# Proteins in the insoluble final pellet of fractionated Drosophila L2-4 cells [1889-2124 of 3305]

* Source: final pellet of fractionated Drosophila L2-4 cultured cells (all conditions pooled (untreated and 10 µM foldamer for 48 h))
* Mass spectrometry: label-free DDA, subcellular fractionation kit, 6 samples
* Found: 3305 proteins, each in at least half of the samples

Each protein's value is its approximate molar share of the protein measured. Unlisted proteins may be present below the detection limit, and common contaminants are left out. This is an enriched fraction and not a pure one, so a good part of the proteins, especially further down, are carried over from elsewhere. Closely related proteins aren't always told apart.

CG9216 (GH03748p2) [Q8IR21]: 21 ppm; Nazo (Protein Nazo) [Q9VHT9]: 21 ppm, detected in 5 of 6; Snp (3'-5' exonuclease Snipper) [Q95RQ4]: 21 ppm, detected in 4 of 6; kri (Krishah, isoform A) [Q9VRQ1]: 21 ppm; CG3527 (Ribosomal RNA small subunit methyltransferase NEP1) [Q9W4J5]: 21 ppm; Roe1 (GrpE protein homolog, mitochondrial) [P48604]: 21 ppm; anon-EST:fe1H12 (Uncharacterized protein, isoform E) [A8DYI9]: 21 ppm, detected in 5 of 6; Dmel\CG6230 (FI03653p) [Q9VKJ6]: 21 ppm; Dmel\CG8435 (Splicing factor YJU2) [Q7JVH0]: 21 ppm, detected in 3 of 6; Rpn13 (Proteasomal ubiquitin receptor ADRM1 homolog) [Q7K2G1]: 21 ppm; mTTF (Transcription termination factor, mitochondrial) [Q9V3F3]: 21 ppm; bif (Bifocal, isoform D) [M9PGW8]: 20 ppm; feo (Fascetto) [Q9VZ62]: 20 ppm, detected in 5 of 6; Dmel\CG16903 (LD24704p) [Q9W526]: 20 ppm, detected in 5 of 6; Alg11 (GDP-Man:Man(3)GlcNAc(2)-PP-Dol alpha-1,2-mannosyltransferase) [Q9VP06]: 20 ppm; Grx5 (Glutaredoxin-related protein 5, mitochondrial) [Q8SXQ5]: 20 ppm, detected in 4 of 6; cg (Combgap, isoform F) [A8DYD3]: 20 ppm; SREBP (LP12374p) [Q9VW37]: 20 ppm; pll (Serine/threonine-protein kinase pelle) [Q05652]: 20 ppm; D12 (D12) [Q9VLL1]: 20 ppm, detected in 3 of 6; Naprt (Nicotinate phosphoribosyltransferase) [Q9VQX4]: 20 ppm; Rfc37 (Replication factor C subunit 2) [Q9VX15]: 20 ppm; mip120 (Protein lin-54 homolog) [A1Z9E2]: 20 ppm; Pgant7 (N-acetylgalactosaminyltransferase 7) [Q8MV48]: 20 ppm; anon-WO0172774.118 (LD21662p) [Q9VSW7]: 20 ppm, detected in 4 of 6; Syf2 (Pre-mRNA-splicing factor Syf2) [Q9V5Q4]: 20 ppm; 4EHP (Eukaryotic translation initiation factor 4E homologous protein, isoform A) [Q8T3K5]: 20 ppm, detected in 5 of 6; PSMG1 (Proteasome assembly chaperone 1) [Q9VNI4]: 20 ppm, detected in 5 of 6.
EloC (Elongin-C) [Q7JWD6]: 20 ppm; PIG-K (Putative GPI-anchor transamidase) [Q8T4E1]: 20 ppm, detected in 4 of 6; CG30185 (AaRS-interacting multifunctional protein 3) [Q8MKK1]: 20 ppm, detected in 4 of 6; Dmel\CG4004 (FI04012p) [Q9VYJ7]: 20 ppm; bys (Bystin) [P51406]: 20 ppm; nsl1 (Non-specific lethal 1, isoform F) [Q0KI68]: 20 ppm; Psat (Phosphoserine aminotransferase) [Q9VAN0]: 20 ppm; Kdm5 (Lysine-specific demethylase 5) [Q9VMJ7]: 20 ppm; CG1789 (Probable U3 small nucleolar RNA-associated protein 11) [Q9W3C0]: 20 ppm, detected in 5 of 6; mRpL19 (Large ribosomal subunit protein bL19m) [Q9VHN6]: 20 ppm; Cip4 (Cdc42-interacting protein 4, isoform J) [M9PBP3]: 20 ppm, detected in 4 of 6; AP-2sigma (AP complex subunit sigma) [Q9VDC3]: 20 ppm, detected in 5 of 6; BcDNA:GH19585 (GH19585p) [Q7JWR4]: 20 ppm, detected in 5 of 6; DCP1 (Decapping protein 1, isoform A) [Q9W1H5]: 20 ppm; nrv2 (Sodium/potassium-transporting ATPase subunit beta-2) [Q24048]: 20 ppm, detected in 4 of 6; Mlf (Myeloid leukemia factor) [Q9NKV0]: 20 ppm; Ugt302C1 (GM04645p) [Q9VGT3]: 20 ppm; sni (LD36273p) [Q9W3H4]: 20 ppm; p47 (NSFL1 cofactor p47) [Q7K3Z3]: 19 ppm; l(1)G0196 (Inositol hexakisphosphate and diphosphoinositol-pentakisphosphate kinase) [Q9VR59]: 19 ppm; Dsor1 (Dual specificity mitogen-activated protein kinase kinase dSOR1) [Q24324]: 19 ppm; PlexA (Plexin A, isoform A) [Q9V491]: 19 ppm; Use1 (Vesicle transport protein USE1) [Q9VSU7]: 19 ppm; ebd1 (Earthbound 1) [Q9W0N9]: 19 ppm, detected in 5 of 6; Nubpl (Iron-sulfur cluster transfer protein Nubpl) [Q9V9M8]: 19 ppm; DIP2 (Disco-interacting protein 2) [Q9W0S9]: 19 ppm; Coprox (Oxygen-dependent coproporphyrinogen-III oxidase) [Q9V3D2]: 19 ppm; BcDNA:RE30174 (CG16985 protein) [Q9VZZ6]: 19 ppm.
Sf3b1 (Splicing factor 3b subunit 1, isoform A) [Q9VPR5]: 19 ppm; CG5902 (Uncharacterized protein CG5902) [Q9VCF0]: 19 ppm; Dmel\CG3040 (GM01152p) [Q9W3T9]: 19 ppm; Dmel\CG9684 (Veneno) [Q9VHR5]: 19 ppm; CG5196-RA (Palmitoyltransferase) [Q8SWX8]: 19 ppm, detected in 4 of 6; Stat92E (Signal transducer and transcription activator) [Q24151]: 19 ppm; Ptpa (Serine/threonine-protein phosphatase 2A activator) [Q9VQQ0]: 19 ppm, detected in 4 of 6; l(2)k01209 (Uridine kinase) [A1ZAS3]: 19 ppm, detected in 3 of 6; Sccpdh1 (AT14148p) [Q9VN86]: 19 ppm; PEK (Eukaryotic translation initiation factor 2-alpha kinase) [Q9NIV1]: 19 ppm; sgg (Protein kinase shaggy) [P18431]: 19 ppm; anon-WO0140519.201 (LD40944p) [Q7K4G8]: 19 ppm, detected in 5 of 6; CG5044-RB (3-hydroxyisobutyryl-CoA hydrolase, mitochondrial) [Q960K8]: 19 ppm, detected in 5 of 6; mnd (LD25378p) [Q9Y1A7]: 19 ppm, detected in 4 of 6; Dmel\CG32638 (FI19011p1) [Q8IR72]: 19 ppm, detected in 3 of 6; Tsc1 (LD23779p) [Q9VCC9]: 19 ppm, detected in 5 of 6; Dmel\CG14641 (Pre-mRNA-splicing factor RBM22) [Q95RB1]: 19 ppm; trio (Trio, isoform A) [Q7KVD1]: 19 ppm; CG7872 (DnaJ homolog subfamily C member 25 homolog) [Q9VXT2]: 19 ppm; mRpS24 (Small ribosomal subunit protein uS3m) [Q9VCC3]: 18 ppm, detected in 5 of 6; egl (Egalitarian, isoform B) [Q9W1K4]: 18 ppm; Ddx1 (ATP-dependent RNA helicase Ddx1) [Q9VNV3]: 18 ppm; Mul1 (Mitochondrial E3 ubiquitin protein ligase 1) [Q9VZJ9]: 18 ppm, detected in 5 of 6; enc (Protein encore) [Q8MSX1]: 18 ppm, detected in 5 of 6; Dmel\CG9257 (Malectin domain-containing protein) [Q9VIG0]: 18 ppm, detected in 5 of 6; Trmt10A (tRNA (guanine(9)-N(1))-methyltransferase Trmt10A) [Q9VR56]: 18 ppm; Dmel\CG5131 (Mitochondrial inner membrane protease ATP23) [Q9VJD0]: 18 ppm; rl (Mitogen-activated protein kinase ERK-A) [P40417]: 18 ppm, detected in 5 of 6.
DmP29 (LD24657p) [Q9W0X3]: 18 ppm, detected in 5 of 6; CG12258 (LD33178p) [Q9VF83]: 18 ppm; Dmel\CG14695 (IP09589p) [Q9VGV0]: 18 ppm; r-l (Uridine 5'-monophosphate synthase) [Q01637]: 18 ppm; NdufAF3 (NADH dehydrogenase [ubiquinone] 1 alpha subcomplex assembly factor 3) [Q9W1H9]: 18 ppm, detected in 3 of 6; mRpS18B (28S ribosomal protein S18-2, mitochondrial) [Q9VIN9]: 18 ppm; RtcB (RNA-splicing ligase RtcB homolog) [Q9VIW7]: 18 ppm; Tango4 (Pleiotropic regulator 1) [Q9VYQ9]: 18 ppm; Taf4 (Transcription initiation factor TFIID subunit 4) [P47825]: 18 ppm; gammaTub23C (Tubulin gamma-1 chain) [P23257]: 18 ppm; p38b (Mitogen-activated protein kinase p38b) [O61443]: 18 ppm; 26-29-p (26-29kD-proteinase) [Q9V3U6]: 18 ppm, detected in 5 of 6; Dmel\CG6843 (Cir_N domain-containing protein) [Q9VVU4]: 18 ppm, detected in 4 of 6; Dmel\CG4612 (LD36772p) [Q9W158]: 18 ppm; Bmcp (Mitochondrial uncoupling protein Bmcp) [Q7K566]: 18 ppm, detected in 4 of 6; Apf (Bis(5-nucleosyl)-tetraphosphatase [asymmetrical]) [Q4V6M1]: 18 ppm, detected in 4 of 6; bsd (non-specific serine/threonine protein kinase) [Q7KMI3]: 18 ppm; CG3760 (Protein CDV3 homolog) [Q8MMC4]: 18 ppm; Cka (Connector of kinase to AP-1, isoform G) [M9PF42]: 18 ppm; Taf7 (Transcription initiation factor TFIID subunit 7) [Q9VHY5]: 18 ppm; lap (Phosphatidylinositol-binding clathrin assembly protein LAP) [Q9VI75]: 18 ppm; MED18 (Mediator of RNA polymerase II transcription subunit 18) [Q9XZT1]: 18 ppm; Tpc1 (Mitochondrial thiamine pyrophosphate carrier) [Q7K0L7]: 17 ppm, detected in 5 of 6; cue (Protein cueball) [Q95RU0]: 17 ppm; Alg-2 (Apoptosis-linked gene-2) [A8Y589]: 17 ppm, detected in 5 of 6; mRpL52 (Large ribosomal subunit protein mL52) [Q7JWG9]: 17 ppm, detected in 3 of 6; Unr (RNA-binding protein Unr) [B7Z0E2]: 17 ppm; salsa (RNA helicase aquarius) [Q9VGG9]: 17 ppm.
Cpsf100 (Probable cleavage and polyadenylation specificity factor subunit 2) [Q9V3D6]: 17 ppm; EMC5 (Membrane magnesium transporter) [Q9VJ25]: 17 ppm; Dmel\CG12499 (Nucleolar pre-ribosomal-associated protein 1) [Q9VD07]: 17 ppm; Dmel\CG17187 (DnaJ homolog subfamily C member 17) [Q9VGR0]: 17 ppm, detected in 4 of 6; Dmel\CG11839 (ZNF380 coiled-coil domain-containing protein) [Q9VBY5]: 17 ppm, detected in 3 of 6; Dmel\CG1965 (LD29489p) [Q9VI54]: 17 ppm, detected in 3 of 6; MED6 (Mediator of RNA polymerase II transcription subunit 6) [Q8MSX2]: 17 ppm, detected in 5 of 6; ND-19 (NADH dehydrogenase [ubiquinone] 1 alpha subcomplex subunit 8) [Q9W125]: 17 ppm, detected in 5 of 6; Nmt (Glycylpeptide N-tetradecanoyltransferase) [O61613]: 17 ppm; TBC1D23 (TBC1 domain family member 23) [Q9VPW9]: 17 ppm; mRpS23 (Mitochondrial ribosomal protein S23) [Q8IP62]: 17 ppm; egg (Histone-lysine N-methyltransferase eggless) [Q32KD2]: 17 ppm; mei-P26 (Protein meiotic P26) [M9PH32]: 17 ppm; Coq3 (Ubiquinone biosynthesis O-methyltransferase, mitochondrial) [E1JHN2]: 17 ppm; Dmel\CG4291 (FI17537p1) [Q9VPU4]: 17 ppm, detected in 4 of 6; promL (Prominin-like protein) [P82295]: 17 ppm; Dmel\CG9372 (Phenoloxidase-activating factor 2) [Q9VW19]: 17 ppm, detected in 4 of 6; Dmel\CG33217 (RE15216p) [Q8MS38]: 17 ppm; Abl (Tyrosine-protein kinase Abl) [P00522]: 17 ppm; isoQC (Glutaminyl-peptide cyclotransferase) [Q86PD7]: 17 ppm, detected in 5 of 6; Dmel\CG4887 (FI21118p1) [Q9VPY4]: 17 ppm, detected in 3 of 6; Fas1 (Fasciclin-1) [P10674]: 17 ppm, detected in 4 of 6; AdenoK (Adenosine kinase) [Q9VU39]: 17 ppm, detected in 5 of 6; CG2200 (Probable alpha-aspartyl dipeptidase) [Q9VYH3]: 16 ppm, detected in 4 of 6; lig3 (DNA ligase) [Q9VG84]: 16 ppm, detected in 5 of 6; Rif1 (Telomere-associated protein RIF1) [Q9XZ34]: 16 ppm; Gpo-1 (Glycerol-3-phosphate dehydrogenase) [Q7K569]: 16 ppm; Ubc10 (Ubiquitin-conjugating enzyme E2-18 kDa) [Q7K738]: 16 ppm.
asf1 (Histone chaperone asf1) [Q9V464]: 16 ppm, detected in 4 of 6; crq (Protein croquemort) [Q27367]: 16 ppm, detected in 5 of 6; Dmel\CG1486 (Pyridoxal-dependent decarboxylase domain-containing protein 1) [Q9VRG8]: 16 ppm; mRpL46 (39S ribosomal protein L46, mitochondrial) [Q9W086]: 16 ppm; nAChRbeta3 (Nicotinic acetylcholine receptor beta 3 (Dbeta3) subunit) [Q9VPQ8]: 16 ppm, detected in 5 of 6; CG17014 (LD01461p) [Q95RY2]: 16 ppm, detected in 5 of 6; Baldspot (Very long chain fatty acid elongase 6) [Q9VV87]: 16 ppm, detected in 4 of 6; pch2 (LD24646p) [Q8SX76]: 16 ppm, detected in 5 of 6; pan (Protein pangolin, isoforms A/H/I/S) [P91943]: 16 ppm, detected in 5 of 6; LTV1 (Protein LTV1 homolog) [Q7KN79]: 16 ppm, detected in 5 of 6; Rcd5 (GH01794p) [Q9VZJ3]: 16 ppm; kermit (GH21964p) [Q7JX82]: 16 ppm; MED19 (Mediator of RNA polymerase II transcription subunit 19) [Q9VVL6]: 16 ppm, detected in 5 of 6; CG13588 (RNase NYN domain-containing protein) [Q9W135]: 16 ppm, detected in 4 of 6; Glg1 (Golgi complex-localized glycoprotein 1, isoform A) [Q9VP27]: 16 ppm; Atg16 (Autophagy-related 16, isoform C) [Q86BR6]: 16 ppm; pins (LD33695p) [Q9VB22]: 16 ppm; Unc-76 (LD08195p) [Q9W525]: 16 ppm; Dmel\CG5439 (LD35592p) [Q9VK31]: 16 ppm, detected in 3 of 6; dom (Helicase domino) [Q9NDJ2]: 16 ppm; how (Protein held out wings) [O01367]: 16 ppm; MAPk-Ak2 (MAP kinase-activated protein kinase 2) [P49071]: 16 ppm, detected in 5 of 6; Fcp1 (RNA polymerase II subunit A C-terminal domain phosphatase) [Q9W147]: 16 ppm, detected in 5 of 6; Dmel\CG11655 (RH04535p) [Q9VXV4]: 16 ppm, detected in 3 of 6; Dmel\CG10132 (GH25853p) [Q9VIU8]: 16 ppm; Npc1a (Niemann-Pick type C-1a, isoform E) [X2J9B0]: 16 ppm, detected in 5 of 6; Fam114A (FI01459p) [Q9VF39]: 16 ppm; CG3434 (Queuine tRNA-ribosyltransferase accessory subunit 2) [Q9VSZ6]: 16 ppm, detected in 5 of 6.
Dmel\CG11771 (LD37516p) [Q9VC06]: 16 ppm; Taf9 (Transcription initiation factor TFIID subunit 9) [Q27272]: 16 ppm; Strip (AT20596p) [Q9VZQ9]: 16 ppm; sowah (LD31582p) [Q960W9]: 16 ppm; Dme_CG7627 (FI20146p1) [Q9VLN6]: 16 ppm; Zcchc7 (Zinc finger CCHC-type containing 7) [Q9VVA9]: 16 ppm; beg (Probable malonyl-CoA-acyl carrier protein transacylase, mitochondrial) [Q8T3L6]: 16 ppm; Dmel\CG6700 (Uncharacterized protein, isoform A) [Q9VKP5]: 16 ppm, detected in 4 of 6; Pax (Paxillin) [Q9VIX3]: 16 ppm; NC2beta (Protein Dr1) [Q9VJQ5]: 16 ppm, detected in 3 of 6; bug (Bunker gear) [Q7JXE1]: 15 ppm, detected in 4 of 6; Dmel\CG13126 (RE01590p) [Q9VL60]: 15 ppm; anon-WO0118547.268 (LD19311p) [Q9W0B2]: 15 ppm, detected in 4 of 6; ath (ATP-dependent RNA helicase DHX33) [Q9VL25]: 15 ppm, detected in 5 of 6; Dmel\CG9123 (FI12409p) [Q9VXW4]: 15 ppm, detected in 3 of 6; Rad23 (UV excision repair protein RAD23) [Q9V3W9]: 15 ppm; Dmel\CG4860 (Short-chain specific acyl-CoA dehydrogenase, mitochondrial) [Q9VGC2]: 15 ppm; Sirt2 (NAD-dependent protein deacetylase Sirt2) [Q9I7I7]: 15 ppm, detected in 4 of 6; psq (Pipsqueak, isoform N) [A0A126GUM1]: 15 ppm; CG8892-RB (UBX domain-containing protein 7) [Q7K4I5]: 15 ppm, detected in 5 of 6; Ccdc56 (Cytochrome c oxidase assembly factor 3, mitochondrial) [P0DKM0]: 15 ppm, detected in 4 of 6; Dmel\CG9175 (FI09914p) [Q9VMH4]: 15 ppm; Pbgs (Delta-aminolevulinic acid dehydratase) [Q9VTV9]: 15 ppm, detected in 5 of 6; Pld3 (GM01519p) [Q9VIF2]: 15 ppm, detected in 4 of 6; chico (Insulin receptor substrate 1) [Q9XTN2]: 15 ppm, detected in 5 of 6; Dap160 (Dynamin associated protein 160, isoform B) [Q8INU2]: 15 ppm; MESR4 (Misexpression suppressor of ras 4, isoform D) [A0A0B4LGV3]: 15 ppm, detected in 5 of 6; Sting (Stimulator of interferon genes protein homolog) [A0A0B4LFY9]: 15 ppm, detected in 5 of 6.
cm (Carmine, isoform A) [O76928]: 15 ppm; Kdsr (3-dehydrosphinganine reductase) [Q9VBU5]: 15 ppm; Dmel\CG7791 (Peptidase_M3 domain-containing protein) [A1Z6H6]: 15 ppm; imd (Protein immune deficiency) [Q7K4Z4]: 15 ppm; fand (Pre-mRNA-splicing factor syf1 homolog) [A1Z9G2]: 15 ppm; AIMP1 (AaRS-interacting multifunctional protein 1) [A1Z7K8]: 15 ppm; CG17141 (Mitochondrial ribosome-associated GTPase 1) [Q9VCU5]: 15 ppm; Rcd1 (Reduction in Cnn dots 1, isoform C) [A1Z9L2]: 15 ppm; Polr1F (RNA polymerase I subunit F) [Q9VM72]: 15 ppm; yuri (Yuri gagarin, isoform B) [Q9V435]: 15 ppm, detected in 5 of 6; Dmel\CG9706 (FI21241p1) [Q9VVA1]: 15 ppm, detected in 3 of 6; Dmel\CG15611 (RE34668p) [Q8MKL4]: 15 ppm, detected in 5 of 6; Dmel\CG5447 (Ras modification protein ERF4) [Q9VBF0]: 15 ppm, detected in 5 of 6; Synj (Phosphoinositide 5-phosphatase) [Q5U0V7]: 15 ppm; Surf1 (SURF1-like protein) [Q9U4F3]: 15 ppm, detected in 5 of 6; Dmel\CG11882 (FI15955p1) [Q9VAN8]: 15 ppm, detected in 5 of 6; stac (Protein unc-13 homolog 4B) [Q9VBY8]: 15 ppm; Unc-115b (Uncoordinated 115b, isoform B) [Q8INN5]: 15 ppm; CT35580 (LD10349p) [Q9VK28]: 15 ppm; Blm (RecQ-like DNA helicase Blm) [Q9VGI8]: 15 ppm; Pp1alpha-96A (Serine/threonine-protein phosphatase alpha-1 isoform) [P48461]: 15 ppm, detected in 5 of 6; Rat1 (5'-3' exoribonuclease 2 homolog) [Q9VM71]: 15 ppm; Nsf2 (Vesicle-fusing ATPase 2) [P54351]: 15 ppm; Dmel\CG4611 (RE45108p) [Q9VRJ7]: 15 ppm; Dmel\CG3223 (GH08043p) [Q9VHX2]: 15 ppm, detected in 5 of 6; Dmel\CG6013 (GH10002p) [Q9VE08]: 15 ppm; Orai (Calcium release-activated calcium channel protein 1) [Q9U6B8]: 14 ppm, detected in 4 of 6; PolA1 (DNA polymerase alpha catalytic subunit) [P26019]: 14 ppm.
Arpc5 (Actin-related protein 2/3 complex subunit 5) [Q9VQD8]: 14 ppm, detected in 4 of 6; jar (Myosin heavy chain 95F) [Q01989]: 14 ppm; Tdrd3 (Tudor domain-containing protein 3) [Q9VUH8]: 14 ppm, detected in 5 of 6; SPoCk (Calcium-transporting ATPase) [Q9VNR2]: 14 ppm; Dmel\CG3919 (Uncharacterized protein, isoform B) [Q7KUK4]: 14 ppm, detected in 5 of 6; Otud6 (ubiquitinyl hydrolase 1) [Q9VUN9]: 14 ppm; mEFTs (Elongation factor Ts, mitochondrial) [Q9VJC7]: 14 ppm; spri (Protein sprint) [Q8MQW8]: 14 ppm, detected in 5 of 6; Mrp4 (Multidrug resistance protein 4) [Q9VGM1]: 14 ppm; brn (Beta-1,3-galactosyltransferase brn) [Q24157]: 14 ppm; tacc (Transforming acidic coiled-coil protein, isoform J) [A0A0B4JCV4]: 14 ppm; hang (Zinc finger protein hangover) [Q9VXG1]: 14 ppm.